Title: Saccharomyces cerevisiae RAD52 – DNA repair and recombination protein RAD52 [P06778]

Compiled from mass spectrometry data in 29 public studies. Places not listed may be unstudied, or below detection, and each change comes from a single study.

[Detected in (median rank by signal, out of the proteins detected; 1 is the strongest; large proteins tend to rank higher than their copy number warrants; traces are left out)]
meiotic cells  #960 of 2600 (1 study)
cultured cells  #1900 of 3800 (20 studies, middle half 1400 to 2300)

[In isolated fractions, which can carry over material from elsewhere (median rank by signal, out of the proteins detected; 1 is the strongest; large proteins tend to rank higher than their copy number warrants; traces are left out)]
cultured cells, 24,000 g pellet  #770 of 3400 (1 study)
cultured cells, chromatin  #1000 of 4600 (1 study)
cultured cells, 12,000 g pellet  #1000 of 3600 (1 study)

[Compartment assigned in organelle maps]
nucleus  yeast cells

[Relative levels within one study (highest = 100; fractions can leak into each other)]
fractions of cultured cells: 24,000 g pellet 100, 12,000 g pellet 76, 78,000 g pellet 49, 6,000 g pellet 44, down to 3,000 g pellet 22

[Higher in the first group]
haploid Saccharomyces cerevisiae cells grown in SCD medium; prior heat shock vs no heat shock, 1 h glucose starvation: 1.6x (n=4)
haploid Saccharomyces cerevisiae cells grown in SCD medium; prior heat shock vs no heat shock, 20 h glucose starvation: 1.7x (n=4)

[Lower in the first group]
chromatin fraction of alpha-factor G1-arrested Saccharomyces cerevisiae cells; Zeocin vs untreated, in wild-type cells: 2x (n=3)
whole cells of Saccharomyces cerevisiae strain BY4741; oleate vs glucose as carbon source: 2.2x (n=4)

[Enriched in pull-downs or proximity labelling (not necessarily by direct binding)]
anti-HA pull-downs from Saccharomyces cerevisiae cell lysates; HA-PUB1 WT pull-down vs background control pull-down: 7.9x (n=5)
GFP-Trap pull-downs from baker's yeast cells; Pwp2-GFP pull-down vs GFP alone, both with b2-DHFR clogger induced: quantified only in Pwp2 clogger (n=4)

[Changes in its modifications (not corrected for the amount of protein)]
S226 phosphorylation (P06778): Saccharomyces cerevisiae wild-type cells grown in synthetic dextrose complete medium; nitrogen starvation vs exponential growth, wild type: 2x higher (n=6)
S302 phosphorylation (P06778): Saccharomyces cerevisiae BY4741 cells; starvation vs exponential growth: 1.9x lower (n=2)
T411 phosphorylation (P06778): Saccharomyces cerevisiae cells grown in synthetic dextrose complete medium; rapamycin for 1 h vs untreated, in npr1 deletion cells: 1.7x higher (n=3)